== Escherichia coli Trans-aconitate 2-methyltransferase (tam) ==

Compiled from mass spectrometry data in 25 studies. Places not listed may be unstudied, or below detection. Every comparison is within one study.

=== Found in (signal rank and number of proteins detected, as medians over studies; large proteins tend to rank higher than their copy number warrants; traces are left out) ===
• cultured cells (Escherichia coli with Escherichia phage hildybeyeler) | rank 890 of 2400 (1 study)
• cultured cells | rank 900 of 2100 (15 studies, middle half 720 to 1300)
• cultured cells (Escherichia coli with Piromyces finnis) | rank 820 of 1600 (1 study)
• biofilm | rank 1100 of 2100 (2 studies, 850 to 1300)
• biofilm (Proteus mirabilis with Escherichia coli) | rank 3500 of 5300 (1 study)
• biofilm (Proteus mirabilis with Escherichia coli with Enterococcus faecalis) | rank 3900 of 5700 (1 study)

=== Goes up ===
• uropathogenic Escherichia coli CFT073 cells grown in MOPS glucose minimal medium | fur deletion vs wild type, anaerobic growth | 1.7× (n=3)
• Escherichia coli K-12 DH5α cells grown in M9LB medium | early stationary phase vs exponential phase | 1.4× (n=3)
• soluble fraction of E. coli delta metC cells grown in minimal medium to stationary phase | Resc4 expression vs natural metC expression | 1.5× (n=3)

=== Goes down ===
• uropathogenic Escherichia coli CFT073 cells grown in MOPS glucose minimal medium | fur ryhB double deletion vs wild type, anaerobic growth | 2× (n=3)
• Escherichia coli K-12 MG1655 cells grown in MOPS glucose minimal medium | aerobic vs anaerobic growth, wild type | 1.6× (n=3)
• Escherichia coli K-12 MG1655 cells grown in Gutnick minimal medium and nitrogen-starved for 24 h | sdsR deletion vs wild type | 1.5× (n=3)
• Escherichia coli K-12 MG1655 cells grown in Gutnick minimal medium and nitrogen-starved for 24 h | hfq deletion vs wild type | 3.7× (n=3)
• Escherichia coli BW25113 cells grown anaerobically in LB with nitrate | tusA deletion vs wild type | 1.7× (n=3)
• engineered formatotrophic Escherichia coli K4 strains carrying the mevalonate pathway plasmid | evolved K4Me1 vs K4e parental strain, during mevalonate production | 1.7× (n=4)
• engineered formatotrophic Escherichia coli K4 strains carrying the mevalonate pathway plasmid | evolved K4Me2 vs K4e parental strain, during mevalonate production | 2.8× (n=4)
• Escherichia coli cells grown in M9 minimal medium | glucose plus casamino acids vs glucose only, strain LY177 | 2.7× (n=3)